Mouse 661W cells after 12 hours of 50 µM hydrogen peroxide compared with untreated cells

Mouse 661W photoreceptor-derived cells were exposed to 50 µM hydrogen peroxide for 12 hours, the longest and strongest treatment in this oxidative-stress series, and compared with untreated cultures. Prolonged peroxide exposure is used to mimic the chronic oxidative damage thought to contribute to photoreceptor loss in retinal disease.

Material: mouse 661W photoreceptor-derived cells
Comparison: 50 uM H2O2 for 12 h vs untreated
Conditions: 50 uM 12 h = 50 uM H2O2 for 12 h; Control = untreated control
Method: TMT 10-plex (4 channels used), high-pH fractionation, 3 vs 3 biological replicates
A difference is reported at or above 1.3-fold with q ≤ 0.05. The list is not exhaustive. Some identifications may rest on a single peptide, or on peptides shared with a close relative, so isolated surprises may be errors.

Of 4588 proteins compared, 37 were higher and 58 lower in “50 uM 12 h” than in “Control”.

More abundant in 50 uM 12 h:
Fau (Ubiquitin-like FUBI-ribosomal protein eS30 fusion protein) [5.5-fold, 3/3 agree, q=0.0003]
Gm20547 (Complement C2) [2.2-fold, 2/2 agree, q=0.003]
Chchd4 (Mitochondrial intermembrane space import and assembly protein 40) [2-fold, 2/2 agree, q=0.04]
Nop14 (Nucleolar protein 14) [1.9-fold, 2/2 agree, q=0.05]
Numbl (Numb-like protein) [1.8-fold, 3/3 agree, q=0.02]
C4b (Complement C4-B) [1.8-fold, 3/3 agree, q=0.007]
Pqbp1 (Polyglutamine-binding protein 1) [1.7-fold, 2/2 agree, q=0.02]
Pcnp (PEST proteolytic signal-containing nuclear protein) [1.7-fold, 3/3 agree, q=0.009]
Chlsn (Cholesin) [1.7-fold, 3/3 agree, q=0.003]
Inmt (Indolethylamine N-methyltransferase) [1.6-fold, 3/3 agree, q=0.003]
Sqstm1 (Sequestosome-1) [1.6-fold, 3/3 agree, q=0.02]
Ogfr (Opioid growth factor receptor) [1.6-fold, 3/3 agree, q=0.02]
Cox7c (Cytochrome c oxidase subunit 7C, mitochondrial) [1.5-fold, 3/3 agree, q=0.04]
Mme (Neprilysin) [1.5-fold, 3/3 agree, q=0.004]
Aldh1a1 (Aldehyde dehydrogenase 1A1) [1.5-fold, 3/3 agree, q=0.01]
Mcfd2 (Multiple coagulation factor deficiency protein 2 homolog) [1.5-fold, 3/3 agree, q=0.007]
Ifrd1 (Interferon-related developmental regulator 1) [1.5-fold, 3/3 agree, q=0.02]
Lima1 (LIM domain and actin-binding protein 1) [1.5-fold, 3/3 agree, q=0.05]
Fmo4 (Dimethylaniline monooxygenase [N-oxide-forming] 4) [1.4-fold, 3/3 agree, q=0.05]
Nfic (Nuclear factor 1) [1.4-fold, 2/2 agree, q=0.03]
Mvp (Major vault protein) [1.4-fold, 3/3 agree, q=0.002]
Zfp36l2 (mRNA decay activator protein ZFP36L2) [1.4-fold, 3/3 agree, q=0.03]
Nucks1 (Nuclear ubiquitous casein and cyclin-dependent kinase substrate 1) [1.4-fold, 3/3 agree, q=0.04]
Hnrnpdl (Heterogeneous nuclear ribonucleoprotein D-like) [1.4-fold, 2/2 agree, q=0.02]
Txndc9 (Thioredoxin domain-containing protein 9) [1.4-fold, 3/3 agree, q=0.02]
Decr1 (2,4-dienoyl-CoA reductase [(3E)-enoyl-CoA-producing], mitochondrial) [1.4-fold, 3/3 agree, q=0.01]
Riok2 (Serine/threonine-protein kinase RIO2) [1.4-fold, 3/3 agree, q=0.03]
Anpep (Aminopeptidase N) [1.4-fold, 3/3 agree, q=0.02]
Ftl1 (Ferritin light chain 1) [1.4-fold, 3/3 agree, q=0.006]
Hmox1 (Heme oxygenase 1) [1.4-fold, 3/3 agree, q=0.02]
Nop56 (Nucleolar protein 56) [1.4-fold, 3/3 agree, q=0.01]
Zc3hav1 (Zinc finger CCCH-type antiviral protein 1) [1.4-fold, 2/2 agree, q=0.02]
Cast (Calpastatin) [1.4-fold, 3/3 agree, q=0.03]
Nmd3 (60S ribosomal export protein NMD3) [1.4-fold, 3/3 agree, q=0.05]
Ubap2 (Ubiquitin-associated protein 2) [1.3-fold, 3/3 agree, q=0.01]
Chaf1b (Chromatin assembly factor 1 subunit B) [1.3-fold, 3/3 agree, q=0.02]
Psmb8 (Proteasome subunit beta type-8) [1.3-fold, 3/3 agree, q=0.02]

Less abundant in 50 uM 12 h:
Pdcd4 (Programmed cell death protein 4) [4.5-fold, 3/3 agree, q=0.001]
Pja1 (E3 ubiquitin-protein ligase Praja-1) [2.3-fold, 3/3 agree, q=0.02]
Col4a6 (Collagen, type IV, alpha 6) [2.2-fold, 2/2 agree, q=0.007]
Sparc (SPARC) [2.2-fold, 3/3 agree, q=0.003]
Tceal9 (Transcription elongation factor A protein-like 9) [2.2-fold, 2/2 agree, q=0.05]
Tmbim6 (Bax inhibitor 1) [2.2-fold, 2/2 agree, q=0.01]
Lgmn (Legumain) [2-fold, 3/3 agree, q=0.002]
Fads2 (Acyl-CoA 6-desaturase) [1.9-fold, 3/3 agree, q=0.0009]
Dido1 (Death-inducer obliterator 1) [1.9-fold, 2/2 agree, q=0.03]
Ccn1 (CCN family member 1) [1.9-fold, 3/3 agree, q=0.02]
Sumo1 (Small ubiquitin-related modifier 1) [1.8-fold, 2/2 agree, q=0.009]
Lbp (Lipopolysaccharide-binding protein) [1.8-fold, 2/2 agree, q=0.01]
Sod3 (Extracellular superoxide dismutase [Cu-Zn]) [1.8-fold, 2/2 agree, q=0.04]
Thbs1 (Thrombospondin-1) [1.8-fold, 3/3 agree, q=0.0005]
Fstl1 (Follistatin-related protein 1) [1.8-fold, 3/3 agree, q=0.0007]
Maged2 (Maged2 protein) [1.7-fold, 2/2 agree, q=0.03]
Cpe (Carboxypeptidase E) [1.7-fold, 3/3 agree, q=0.02]
Gpc6 (Glypican-6) [1.7-fold, 2/2 agree, q=0.02]
Sdf4 (45 kDa calcium-binding protein) [1.7-fold, 3/3 agree, q=0.0007]
Lox (Protein-lysine 6-oxidase) [1.7-fold, 3/3 agree, q=0.04]
Kct2 (Keratinocyte-associated transmembrane protein 2) [1.7-fold, 3/3 agree, q=0.01]
App (Amyloid-beta precursor protein) [1.6-fold, 3/3 agree, q=0.006]
Lix1l (LIX1-like protein) [1.6-fold, 3/3 agree, q=0.008]
Col6a2 (Collagen alpha-2(VI) chain) [1.6-fold, 3/3 agree, q=0.003]
Emilin1 (EMILIN-1) [1.6-fold, 3/3 agree, q=0.04]
Col3a1 (Collagen alpha-1(III) chain) [1.6-fold, 3/3 agree, q=0.0007]
Postn (Periostin) [1.5-fold, 3/3 agree, q=0.004]
Ptprf (Receptor-type tyrosine-protein phosphatase F) [1.5-fold, 3/3 agree, q=0.002]
Pld3 (5'-3' exonuclease PLD3) [1.5-fold, 3/3 agree, q=0.003]
Cst3 (Cystatin-C) [1.5-fold, 3/3 agree, q=0.002]
Col6a1 (Collagen alpha-1(VI) chain) [1.5-fold, 3/3 agree, q=0.001]
Ptn (Pleiotrophin) [1.4-fold, 2/2 agree, q=0.05]
Pxdn (Peroxidasin homolog) [1.4-fold, 3/3 agree, q=0.007]
Scpep1 (Retinoid-inducible serine carboxypeptidase) [1.4-fold, 3/3 agree, q=0.002]
Col5a2 (Collagen alpha-2(V) chain) [1.4-fold, 3/3 agree, q=0.007]
Col1a1 (Collagen alpha-1(I) chain) [1.4-fold, 3/3 agree, q=0.002]
Pcolce (Procollagen C-endopeptidase enhancer 1) [1.4-fold, 3/3 agree, q=0.02]
H4c1 (Histone H4) [1.4-fold, 3/3 agree, q=0.002]
Adam9 (Disintegrin and metalloproteinase domain-containing protein 9) [1.4-fold, 2/2 agree, q=0.04]
Abi3bp (ABI gene family, member 3 (NESH)-binding protein) [1.4-fold, 3/3 agree, q=0.01]
Ecm1 (Extracellular matrix protein 1) [1.4-fold, 2/2 agree, q=0.03]
Slc2a1 (Solute carrier family 2, facilitated glucose transporter member 1) [1.4-fold, 3/3 agree, q=0.03]
Ptprs (Receptor-type tyrosine-protein phosphatase S) [1.4-fold, 3/3 agree, q=0.04]
Ahnak (AHNAK nucleoprotein (desmoyokin)) [1.4-fold, 3/3 agree, q=0.003]
Nmt2 (Glycylpeptide N-tetradecanoyltransferase 2) [1.4-fold, 2/2 agree, q=0.05]
Fkbp8 (Peptidyl-prolyl cis-trans isomerase FKBP8) [1.4-fold, 3/3 agree, q=0.01]
H3-5 (Histone H3.3C) [1.3-fold, 2/2 agree, q=0.03]
B2m (Beta-2-microglobulin) [1.3-fold, 3/3 agree, q=0.007]
Ggcx (Vitamin K-dependent gamma-carboxylase) [1.3-fold, 3/3 agree, q=0.02]
Chchd3 (MICOS complex subunit Mic19) [1.3-fold, 3/3 agree, q=0.01]
Rbm8a (RNA-binding protein 8A) [1.3-fold, 2/2 agree, q=0.02]
Fat4 (Protocadherin Fat 4) [1.3-fold, 3/3 agree, q=0.004]
Naaa (N-acylethanolamine-hydrolyzing acid amidase) [1.3-fold, 3/3 agree, q=0.05]
Tspan4 (Tetraspanin-4) [1.3-fold, 2/2 agree, q=0.04]
Axl (Tyrosine-protein kinase receptor UFO) [1.3-fold, 3/3 agree, q=0.03]
Mtarc2 (Mitochondrial amidoxime reducing component 2) [1.3-fold, 3/3 agree, q=0.02]
H1-3 (Histone H1.3) [1.3-fold, 2/2 agree, q=0.02]
Thbs3 (Thrombospondin-3) [1.3-fold, 3/3 agree, q=0.03]

Extracellular matrix and secreted proteins are broadly reduced, including several collagens (types III, IV, V and VI), SPARC, lysyl oxidase, periostin, thrombospondin-1 and extracellular superoxide dismutase. Complement C2 and C4-B, sequestosome-1 and neprilysin rise. The strong increase in the ubiquitin-like FUBI–ribosomal protein eS30 fusion is not accompanied by comparable changes in other ribosomal proteins, so it may reflect processing of the fusion rather than more ribosomes.